# Schizosaccharomyces pombe atp2 (ATP synthase subunit beta, mitochondrial)

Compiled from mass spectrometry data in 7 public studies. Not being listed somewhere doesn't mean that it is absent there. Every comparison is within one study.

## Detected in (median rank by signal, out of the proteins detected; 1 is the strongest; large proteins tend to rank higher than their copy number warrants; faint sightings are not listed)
cultured cells | #84 of 1800 (4 studies, 49 to 160)

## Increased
phosphate-free medium for 8 h vs before starvation, in Schizosaccharomyces pombe whole-cell lysates: 1.6-fold
phosphate-free medium for 12 h vs before starvation, in Schizosaccharomyces pombe whole-cell lysates: 1.9-fold
phosphate-free medium for 24 h vs before starvation, in Schizosaccharomyces pombe whole-cell lysates: 2-fold
phosphate starvation for 12 h vs phosphate-replete medium, in culture medium of Schizosaccharomyces pombe cells grown in defined synthetic medium for 12 h: 2.2-fold (n=3)

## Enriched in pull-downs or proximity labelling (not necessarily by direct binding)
Epe1-GFP pull-down vs untagged control, in anti-GFP pull-downs from Schizosaccharomyces pombe cells: 2.2-fold (n=3)
Epe1ΔN150-GFP pull-down vs untagged control, in anti-GFP pull-downs from Schizosaccharomyces pombe cells: 2.8-fold (n=3)